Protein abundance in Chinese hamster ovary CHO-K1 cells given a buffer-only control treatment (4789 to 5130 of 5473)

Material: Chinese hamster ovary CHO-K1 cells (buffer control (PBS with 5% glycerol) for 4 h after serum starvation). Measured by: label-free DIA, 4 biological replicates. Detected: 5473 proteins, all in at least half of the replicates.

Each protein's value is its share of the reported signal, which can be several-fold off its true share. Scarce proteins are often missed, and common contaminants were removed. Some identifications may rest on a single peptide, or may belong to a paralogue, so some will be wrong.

I79_011787 (Kinase D-interacting substrate of 220 kDa): 8.2 ppm; Acox3 (Acyl-coenzyme A oxidase): 8.2 ppm; I79_008754 (Transcription initiation factor TFIID subunit 4B): 8.2 ppm; I79_020537 (Rho GTPase-activating protein 17): 8.2 ppm; I79_000185 (BCL2/adenovirus E1B 19 kDa protein-interacting protein 2): 8.2 ppm; Brip1 (BRCA1 interacting protein C-terminal helicase 1): 8.2 ppm; Tmppe (Transmembrane protein with metallophosphoesterase domain): 8.2 ppm; Smarcal1 (SWI/SNF-related matrix-associated actin-dependent regulator of chromatin subfamily A-like protein 1): 8.2 ppm.
I79_007287 (Mitochondrial fission 1 protein): 8.2 ppm; I79_018134 (Tripartite motif-containing protein 66): 8.2 ppm; I79_019458 (Transmembrane protein 201): 8.2 ppm; Lrrc8d (Leucine rich repeat containing 8D): 8.2 ppm; Ankle2 (Ankyrin repeat and LEM domain-containing protein 2): 8.1 ppm; I79_015356 (Heat shock factor protein 1): 8.1 ppm; I79_006622 (Ras association domain-containing protein 1): 8.1 ppm; I79_001400 (Zinc finger protein 384): 8.1 ppm.
Polr3b (DNA-directed RNA polymerase subunit beta): 8.1 ppm; I79_024044 (SUZ RNA-binding domain-containing): 8.1 ppm; I79_017240 (T-cell immunomodulatory protein): 8.1 ppm; Csf1 (Macrophage colony-stimulating factor 1): 8.1 ppm; LOC100763983 (Diazepam-binding inhibitor-like 5): 8.1 ppm; I79_010759 (NAD-dependent deacetylase sirtuin-2): 8.1 ppm; I79_019522 (Protein spinster homolog 1): 8.1 ppm; Oat (Ornithine aminotransferase): 8 ppm.
H671_3g9676 (MAM domain-containing protein 2): 8 ppm; I79_014215 (Homocysteine-responsive endoplasmic reticulum-resident ubiquitin-like domain member 2 protein): 8 ppm; Adissp (Adipose-secreted signaling protein): 8 ppm; I79_016197 (Ribosomal protein S6 kinase): 8 ppm; Gjb5 (Gap junction protein): 8 ppm; I79_007737 (Heterogeneous nuclear ribonucleoprotein F): 8 ppm; Ifi35 (Interferon-induced 35 kDa protein-like): 8 ppm, found in 3 of 4; I79_013125 (Host cell factor 2): 8 ppm.
I79_005482 (TM2 domain-containing protein 3): 8 ppm; I79_020166 (Arginine-glutamic acid dipeptide repeats protein): 8 ppm; I79_018799 (Zinc transporter 1): 8 ppm; I79_001608 (Cell division cycle 2-like protein kinase 5): 8 ppm; I79_017975 (Deformed epidermal autoregulatory factor 1-like): 8 ppm; I79_004574 (Alpha-endosulfine): 8 ppm; Rasa2 (Ras GTPase-activating protein 2): 8 ppm; Prkab1 (5'-AMP-activated protein kinase subunit beta-1): 7.9 ppm.
I79_016900 (Beta/gamma crystallin domain-containing protein 3): 7.9 ppm; I79_026208 (Sister chromatid cohesion protein DCC1): 7.9 ppm; Gkap1 (G kinase-anchoring protein 1): 7.9 ppm; I79_012060 (Roundabout-like 2): 7.9 ppm; Dcaf11 (DDB1- and CUL4-associated factor 11): 7.9 ppm; Uaca (Uveal autoantigen with coiled-coil domains and ankyrin repeats): 7.9 ppm; I79_001599 (Vacuolar protein sorting-associated protein 41-like): 7.9 ppm; I79_025284 (von Willebrand factor A domain-containing protein 5A): 7.9 ppm.
I79_008089 (Equilibrative nucleoside transporter 1): 7.9 ppm; I79_018795 (Integrator complex subunit 7): 7.8 ppm; I79_009740 (non-specific serine/threonine protein kinase): 7.8 ppm; I79_004482 (Protein GPR89): 7.8 ppm; I79_009104 (NLR family CARD domain-containing protein 4): 7.8 ppm; I79_014320 (Condensin-2 complex subunit G2): 7.8 ppm; I79_005202 (protein kinase C): 7.8 ppm; I79_005705 (Phosphatidylinositol-5-phosphate 4-kinase type-2 beta): 7.8 ppm.
Nek6 (NEK6-subfamily protein kinase): 7.8 ppm; Gli2 (GLI-Kruppel family member GLI2): 7.8 ppm; Med19 (Mediator of RNA polymerase II transcription subunit 19): 7.7 ppm; I79_007178 (Uncharacterized protein KIAA0319-like): 7.7 ppm; Prepl (Prolyl endopeptidase): 7.7 ppm; I79_020243 (Ubiquitin carboxyl-terminal hydrolase): 7.7 ppm; Mfsd1 (Lysosomal dipeptide transporter MFSD1): 7.7 ppm; I79_012141 (Iporin): 7.7 ppm.
I79_012422 (long-chain-fatty-acid--CoA ligase): 7.7 ppm; Mitd1 (MIT domain-containing protein 1): 7.7 ppm; I79_013598 (Disintegrin and metalloproteinase domain-containing protein 22): 7.7 ppm; Tti2 (TELO2 interacting protein 2): 7.7 ppm; I79_013723 (Zinc finger ZZ-type and EF-hand domain-containing protein 1): 7.7 ppm; I79_012687 (Importin-8): 7.7 ppm; I79_018184 (Agrin): 7.7 ppm; I79_017048 (Forkhead box protein P4): 7.6 ppm.
Mrtfb (MKL/myocardin-like protein 2): 7.6 ppm; I79_000995 (proline--tRNA ligase): 7.6 ppm; I79_015804 (Ribosome-releasing factor 2, mitochondrial): 7.6 ppm; I79_016274 (Protein SMG9): 7.6 ppm; I79_011357 (Centromere protein T): 7.6 ppm; I79_005136 (long-chain-fatty-acid--CoA ligase): 7.6 ppm; I79_015370 (5-oxoprolinase): 7.6 ppm; I79_015600 (Centriolin): 7.6 ppm.
Slc35f6 (Solute carrier family 35 member F6): 7.6 ppm; Kat5 (histone acetyltransferase): 7.6 ppm; I79_014836 (Cysteine sulfinic acid decarboxylase): 7.6 ppm; I79_023861 (Protein Shroom3): 7.6 ppm; Wsb2 (WD repeat and SOCS box-containing 2): 7.6 ppm; I79_007471 (Triple functional domain protein): 7.5 ppm; Kdm1b (Lysine (K)-specific demethylase 1B): 7.5 ppm; Golga1 (Golgin subfamily A member 1): 7.5 ppm.
I79_001521 (Homeobox protein Nkx-3.1): 7.5 ppm; I79_007106 (Microtubule-associated protein RP/EB family member 2): 7.5 ppm; Dctn6 (Dynactin subunit 6): 7.5 ppm; I79_018415 (Telomeric repeat-binding factor 2-interacting protein 1): 7.5 ppm; Mtg2 (GTP-binding protein 5): 7.5 ppm; Maged2 (MAGE family member D2): 7.4 ppm; Slc44a2 (Choline transporter-like protein): 7.4 ppm; I79_021404 (Chromatin-remodeling ATPase INO80): 7.4 ppm.
I79_012303 (Acyl-coenzyme A thioesterase 1): 7.4 ppm, found in 3 of 4; I79_008536 (TERF1-interacting nuclear factor 2): 7.4 ppm; I79_011291 (Sterol regulatory element-binding protein cleavage-activating protein): 7.4 ppm; I79_015471 (Rho guanine nucleotide exchange factor 18): 7.4 ppm; I79_025778 (Plexin-B2): 7.4 ppm; I79_008932 (Alpha-L-iduronidase): 7.4 ppm; I79_014726 (Fasciculation and elongation protein zeta-2): 7.4 ppm; Aph1a (Gamma-secretase subunit APH-1): 7.4 ppm.
Acad11 (Acyl-CoA dehydrogenase family member 11): 7.4 ppm; Calhm2 (Calcium homeostasis modulator family member 2): 7.3 ppm; I79_012669 (Symplekin): 7.3 ppm; Nfya (Nuclear transcription factor Y subunit): 7.3 ppm; I79_019527 (Protein prune homolog 2): 7.3 ppm; Mif4gd (MIF4G domain containing): 7.3 ppm; I79_009041 (Microprocessor complex subunit DGCR8): 7.3 ppm; I79_008080 (Transcription initiation protein SPT3-like): 7.3 ppm.
I79_001627 (5-azacytidine-induced protein 2): 7.3 ppm; Nhlrc3 (NHL repeat containing 3): 7.3 ppm; I79_010339 (ARF GTPase-activating protein GIT2): 7.3 ppm; I79_012193 (60S ribosomal protein L19): 7.3 ppm; Nrp2 (Neuropilin): 7.2 ppm; I79_011256 (Transmembrane protein 41A): 7.2 ppm; I79_002523 (Cell division cycle 2-like protein kinase 6): 7.2 ppm; I79_017665 (Zinc finger protein 11): 7.2 ppm.
I79_005623 (Transforming growth factor-beta receptor-associated protein 1): 7.2 ppm; I79_002730 (Trafficking protein particle complex subunit): 7.2 ppm; Hykk (Hydroxylysine kinase): 7.2 ppm; Dok1 (Docking protein 1): 7.2 ppm; I79_014910 (Hypermethylated in cancer 1 protein): 7.2 ppm; I79_024740 (von Willebrand factor A domain-containing protein 5A): 7.2 ppm; I79_013627 (UHRF1-binding protein 1): 7.2 ppm; Pla2g15 (Group XV phospholipase A2): 7.2 ppm.
I79_025862 (Kelch-like protein 11): 7.1 ppm; Mylpf (Myosin regulatory light chain 2, skeletal muscle isoform): 7.1 ppm; I79_020025 (RanBP-type and C3HC4-type zinc finger-containing protein 1): 7.1 ppm; I79_006519 (Protein C-ets-1): 7.1 ppm; Vps53 (Vacuolar protein sorting-associated protein 53 homolog): 7.1 ppm; I79_008185 (dipeptidyl-peptidase IV): 7.1 ppm; I79_012235 (Muskelin): 7.1 ppm; Polr2m (DNA-directed RNA polymerase II subunit GRINL1A): 7 ppm.
Man2a2 (Alpha-mannosidase): 7 ppm; I79_023728 (Zinc finger protein 609): 7 ppm; I79_002562 (Transmembrane protein 214): 7 ppm; I79_005209 (Mitochondrial inner membrane protease ATP23): 7 ppm; I79_014735 (tRNA (guanine(26)-N(2))-dimethyltransferase): 7 ppm; I79_004214 (FUN14 domain-containing protein 1): 7 ppm; I79_006228 (RNA-binding protein 33): 7 ppm; Tinagl1 (Tubulointerstitial nephritis antigen-like): 7 ppm.
I79_015281 (Dynein light chain Tctex-type 1): 7 ppm; I79_018011 (Katanin p80 WD40-containing subunit B1): 7 ppm; I79_010570 (FCH domain only protein 2): 7 ppm; I79_017320 (Poly [ADP-ribose] polymerase): 6.9 ppm; I79_020628 (Centrosomal protein of 164 kDa): 6.9 ppm; I79_013097 (Dymeclin): 6.9 ppm; I79_024430 (Integrator complex subunit 12): 6.9 ppm; I79_023508 (PHD finger-like domain-containing protein 5A): 6.9 ppm.
I79_008724 (60S ribosomal protein L4): 6.9 ppm; I79_025961 (Squalene monooxygenase): 6.9 ppm, found in 3 of 4; I79_016563 (Arf-GAP with Rho-GAP domain, ANK repeat and PH domain-containing protein 1): 6.9 ppm; Ralbp1 (RalA-binding protein 1): 6.8 ppm; I79_009781 (Pre-mRNA-splicing regulator WTAP): 6.8 ppm; I79_020083 (60S ribosomal protein L22-like 1): 6.8 ppm; I79_000359 (RING1 and YY1-binding protein): 6.8 ppm; Yju2 (Splicing factor YJU2): 6.8 ppm.
Rad54l2 (Helicase ARIP4): 6.8 ppm; I79_004170 (Splicing factor, arginine/serine-rich 4): 6.8 ppm; I79_020657 (Gamma-tubulin complex component 2): 6.8 ppm; I79_008087 (Adenosine 3'-phospho 5'-phosphosulfate transporter 1): 6.8 ppm; I79_010849 (Protein RMD5-like A): 6.7 ppm; LOC100768487 (Protein FAM111A): 6.7 ppm; Actr8 (Actin-related protein 8): 6.7 ppm; I79_002302 (Conserved oligomeric Golgi complex subunit 2): 6.7 ppm.
I79_018541 (TRIO and F-actin-binding protein): 6.7 ppm; I79_023421 (Breast cancer anti-estrogen resistance protein 3): 6.7 ppm; H671_xg20638 (Constitutive coactivator of PPAR-gamma-like protein 2): 6.7 ppm; Rp2 (Protein XRP2): 6.7 ppm; Pja2 (E3 ubiquitin-protein ligase Praja2): 6.6 ppm; I79_019014 (Uncharacterized protein): 6.6 ppm, found in 3 of 4; Olfml2b (Olfactomedin-like 2B): 6.6 ppm; I79_024331 (Insulin receptor substrate 2): 6.6 ppm.
I79_005718 (Cell division cycle 2-related protein kinase 7): 6.6 ppm; I79_023655 (AF4/FMR2 family member 1): 6.6 ppm; I79_008212 (Protein ENL): 6.6 ppm; I79_012943 (Ribosomal protein): 6.6 ppm; Amotl2 (Angiomotin-like protein 2): 6.6 ppm; Glce (heparosan-N-sulfate-glucuronate 5-epimerase): 6.6 ppm; Acad10 (Acyl-CoA dehydrogenase family member 10): 6.6 ppm; I79_002276 (Putative methyltransferase TARBP1): 6.5 ppm.
I79_019849 (alanine transaminase): 6.5 ppm; I79_005975 (Sodium/hydrogen exchanger): 6.5 ppm; Ankrd49 (Ankyrin repeat domain 49): 6.5 ppm; I79_010281 (Integrator complex subunit 8): 6.5 ppm; Oard1 (ADP-ribose glycohydrolase OARD1 isoform X2): 6.5 ppm; COX1 (Cytochrome c oxidase subunit 1): 6.5 ppm; I79_003047 (Tripartite motif-containing protein 44): 6.5 ppm; I79_001788 (Regulator of nonsense transcripts 2): 6.5 ppm.
I79_018681 (UPF0366 protein C11orf67-like): 6.5 ppm; I79_007372 (peptidylprolyl isomerase): 6.5 ppm; Ubxn6 (UBX domain protein 6): 6.5 ppm; I79_018697 (AP-4 complex subunit mu-1): 6.5 ppm; Zdhhc21 (Palmitoyltransferase): 6.4 ppm; Emilin1 (EMILIN-1): 6.4 ppm; I79_001576 (ATP-binding cassette sub-family G member 8): 6.4 ppm; I79_021368 (Reticulon): 6.4 ppm.
I79_017241 (Phosphorylase b kinase regulatory subunit): 6.4 ppm; Adal (Adenosine deaminase-like): 6.4 ppm; Prr11 (Proline rich 11): 6.4 ppm; LOC100762083 (High mobility group protein HMG-I/HMG-Y): 6.4 ppm; Mtrf1l (Mitochondrial translational release factor 1-like): 6.4 ppm; I79_016681 (Conserved oligomeric Golgi complex subunit 8): 6.4 ppm; Arl6ip1 (ADP-ribosylation factor-like 6 interacting protein 1): 6.3 ppm; Rassf8 (Ras association (RalGDS/AF-6) domain family (N-terminal) member 8): 6.3 ppm.
I79_017904 (40S ribosomal protein SA): 6.3 ppm; Arhgap12 (Rho GTPase-activating protein 12): 6.3 ppm; I79_003586 (S phase cyclin A-associated protein in the endoplasmic reticulum): 6.3 ppm; I79_007273 (Leucine-rich repeat and WD repeat-containing protein 1): 6.3 ppm; I79_000979 (glyceraldehyde-3-phosphate dehydrogenase (phosphorylating)): 6.3 ppm; Slc25a40 (Mitochondrial glutathione transporter SLC25A40): 6.3 ppm, found in 3 of 4; I79_003491 (AP-4 complex subunit epsilon-1): 6.3 ppm; I79_010669 (Glycoprotein hormones alpha chain): 6.3 ppm.
I79_000225 (DNA replication factor Cdt1): 6.2 ppm; Mgat5 (alpha-1,6-mannosyl-glycoprotein 6-beta-N-acetylglucosaminyltransferase): 6.2 ppm; I79_024824 (Bromodomain-containing protein 9): 6.2 ppm; I79_016365 (Endoribonuclease Dicer): 6.2 ppm; Ambra1 (Activating molecule in BECN1-regulated autophagy protein 1): 6.2 ppm; Rab5b (RAB5B, member RAS oncogene family): 6.2 ppm; Usp37 (Ubiquitin carboxyl-terminal hydrolase): 6.2 ppm; I79_016182 (Sodium/hydrogen exchanger): 6.2 ppm.
Madd (MAP kinase-activating death domain protein): 6.2 ppm; I79_009900 (Uridine-cytidine kinase): 6.2 ppm; I79_001789 (Regulator of nonsense transcripts 2): 6.2 ppm; I79_018905 (DnaJ-like subfamily C member 25): 6.2 ppm; Loxl4 (protein-lysine 6-oxidase): 6.1 ppm; I79_008045 (Ras-related protein Rab-13): 6.1 ppm; I79_001711 (Uncharacterized protein C17orf39): 6.1 ppm, found in 3 of 4; Uimc1 (BRCA1-A complex subunit RAP80): 6.1 ppm.
Man2b1 (Alpha-mannosidase): 6.1 ppm; I79_012638 (Mitochondrial import receptor subunit TOM40-like): 6.1 ppm; I79_019516 (SH2B adapter protein 1): 6.1 ppm; I79_001790 (Putative 2-oxoglutarate dehydrogenase E1 component DHKTD1, mitochondrial): 6.1 ppm; I79_011893 (Spermatogenesis-associated protein 5-like protein 1): 6 ppm; I79_025688 (Protein LSM14-like B): 6 ppm; Myl6b (Myosin light chain 6B): 6 ppm; I79_011901 (Maternal embryonic leucine zipper kinase): 6 ppm.
I79_002307 (ATP-binding cassette sub-family B member 10, mitochondrial): 6 ppm; I79_009944 (Peptidyl-prolyl cis-trans isomerase): 6 ppm; Septin3 (Neuronal-specific septin-3): 6 ppm; Pigq (Phosphatidylinositol N-acetylglucosaminyltransferase subunit Q): 6 ppm; Dis3l2 (DIS3-like exonuclease 2): 5.9 ppm; I79_008992 (Glucocorticoid receptor): 5.9 ppm; I79_001870 (Uncharacterized protein): 5.9 ppm, found in 2 of 4; I79_021814 (Pecanex-like protein): 5.9 ppm.
Tsku (Tsukushi, small leucine rich proteoglycan): 5.9 ppm; Tlk2 (Serine/threonine-protein kinase tousled-like 2): 5.9 ppm; I79_015864 (Bifunctional protein NCOAT): 5.9 ppm; I79_009206 (R3H domain-containing protein C19orf22): 5.9 ppm; I79_023358 (non-specific serine/threonine protein kinase): 5.9 ppm; I79_006381 (Lysine-specific demethylase 4C): 5.9 ppm; I79_014553 (Melanoma-associated antigen E1): 5.9 ppm; H671_3g8975 (Zinc finger protein 330): 5.9 ppm.
I79_005960 (CCR4-NOT transcription complex subunit 11): 5.9 ppm; I79_020216 (FERM domain-containing protein 6): 5.8 ppm; Haus3 (HAUS augmin-like complex subunit 3): 5.8 ppm, found in 3 of 4; I79_010207 (non-specific serine/threonine protein kinase): 5.8 ppm; I79_004863 (Cyclin-Y): 5.8 ppm; I79_017131 (Gem-associated protein 8): 5.8 ppm; Polr3g (DNA-directed RNA polymerase III subunit RPC7): 5.8 ppm; Trmt10a (tRNA methyltransferase 10 homolog A): 5.8 ppm.
I79_014988 (UHRF1-binding protein 1-like): 5.8 ppm; Alg11 (GDP-Man:Man(3)GlcNAc(2)-PP-Dol alpha-1,2-mannosyltransferase): 5.8 ppm; I79_018884 (Killer cell lectin-like receptor 2): 5.8 ppm; Scin (Scinderin): 5.8 ppm; I79_012307 (Dynein light chain 1, axonemal): 5.8 ppm; Hps5 (Hermansky-Pudlak syndrome 5 protein homolog): 5.8 ppm; Kif3b (Kinesin-like protein): 5.8 ppm; I79_006071 (PH and SEC7 domain-containing protein 3): 5.7 ppm.
I79_008871 (Putative Polycomb group protein ASXL1): 5.7 ppm; I79_013759 (60S ribosomal protein L7): 5.7 ppm; I79_018625 (Prefoldin subunit 1): 5.7 ppm; I79_011832 (NEDD4-binding protein 2-like 2): 5.7 ppm; I79_017851 (Lysophospholipid acyltransferase 7): 5.7 ppm; I79_014676 (Signal recognition particle 19 kDa protein): 5.7 ppm; I79_018781 (Protein CASC3): 5.7 ppm; I79_023175 (Rab-like protein 2A): 5.7 ppm.
Cav2 (Caveolin): 5.7 ppm; Lin54 (Protein lin-54 homolog): 5.7 ppm, found in 3 of 4; I79_020067 (Xaa-Pro dipeptidase): 5.7 ppm; Ogg1 (DNA-(apurinic or apyrimidinic site) lyase): 5.7 ppm; I79_009581 (Rho guanine nucleotide exchange factor 11): 5.7 ppm; Prdm2 (PR domain zinc finger protein 2): 5.7 ppm; I79_010221 (Protein dpy-19-like 1): 5.7 ppm; I79_001746 (Uncharacterized protein): 5.6 ppm.
I79_024185 (SAGA-associated factor 29-like): 5.6 ppm; Gdpgp1 (GDP-D-glucose phosphorylase 1): 5.6 ppm; I79_015940 (Zinc finger protein 280B): 5.6 ppm; I79_022960 (Putative pre-mRNA-splicing factor ATP-dependent RNA helicase DHX32): 5.6 ppm; I79_005143 (tRNA modification GTPase GTPBP3, mitochondrial): 5.6 ppm; LOC100757539 (Histone H2A): 5.6 ppm; Mios (GATOR complex protein MIOS): 5.6 ppm; I79_006281 (Tudor domain-containing protein 7): 5.5 ppm.
I79_004725 (Phosphofurin acidic cluster sorting protein 2): 5.5 ppm; Lrp10 (Low-density lipoprotein receptor-related protein 10): 5.5 ppm; Nudt16l1 (Protein syndesmos): 5.5 ppm; Pitpnm1 (Membrane-associated phosphatidylinositol transfer protein 1): 5.5 ppm; I79_012059 (Tripartite motif-containing protein 32): 5.5 ppm; I79_015406 (DNA helicase): 5.5 ppm; I79_011943 (Semaphorin-3C): 5.5 ppm; I79_019960 (A.T hook DNA-binding motif-containing protein 1): 5.5 ppm.
I79_001046 (Neurofibromin): 5.5 ppm; Bcap29 (B-cell receptor-associated protein): 5.5 ppm; I79_021177 (Kinesin-like protein KIF7): 5.5 ppm; I79_015160 (Tyrosine-protein kinase): 5.4 ppm; I79_015301 (Nidogen-1): 5.4 ppm; I79_011428 (Protein FAM115A): 5.4 ppm; I79_013352 (Breakpoint cluster region protein): 5.4 ppm; Ezh2 (Histone-lysine N-methyltransferase EZH2): 5.4 ppm.
Dolpp1 (Dolichyldiphosphatase): 5.4 ppm; Bpgm (Phosphoglycerate mutase): 5.4 ppm; I79_011716 (V-type proton ATPase subunit a): 5.4 ppm; I79_005216 (3-oxoacyl-[acyl-carrier-protein] synthase, mitochondrial): 5.4 ppm; Tbc1d25 (TBC1 domain family member 25): 5.4 ppm; I79_005391 (F-box/LRR-repeat protein 22): 5.3 ppm; Znf219 (Zinc finger protein 219): 5.3 ppm; Tanc1 (Protein TANC1): 5.3 ppm.
I79_016810 (Serine-protein kinase ATM): 5.3 ppm; I79_025116 (NADH dehydrogenase [ubiquinone] 1 beta subcomplex subunit 9): 5.3 ppm; I79_024067 (TBC domain-containing protein kinase-like protein): 5.3 ppm; I79_022484 (Rap guanine nucleotide exchange factor 1): 5.3 ppm; I79_000573 (BCL-6 corepressor): 5.3 ppm, found in 3 of 4; Aftph (Aftiphilin): 5.3 ppm; I79_003791 (HAUS augmin-like complex subunit 2): 5.3 ppm; I79_023447 (Kinesin-like protein KIF1B): 5.3 ppm, found in 3 of 4.
I79_000815 (phosphoinositide 5-phosphatase): 5.2 ppm; Rnf6 (E3 ubiquitin-protein ligase): 5.2 ppm; I79_020549 (Krueppel-like factor 4): 5.2 ppm; H671_xg20675 (Potassium voltage-gated channel subfamily D member 1): 5.2 ppm; I79_022628 (Ubiquitin carboxyl-terminal hydrolase 34): 5.2 ppm; I79_011093 (Putative histone-lysine N-methyltransferase NSD2): 5.2 ppm; LOC100754672 (Polycomb complex protein BMI-1): 5.2 ppm; Tmem59 (Transmembrane protein 59): 5.2 ppm.
Cdk16 (Cyclin dependent kinase 16): 5.2 ppm; Snx16 (Sorting nexin-16): 5.1 ppm; I79_011237 (Serine incorporator 1): 5.1 ppm; I79_019380 (Putative S-adenosyl-L-methionine-dependent methyltransferase METT5D1): 5.1 ppm; Slc17a5 (Sialin): 5.1 ppm; I79_003968 (Vascular endothelial zinc finger 1): 5.1 ppm.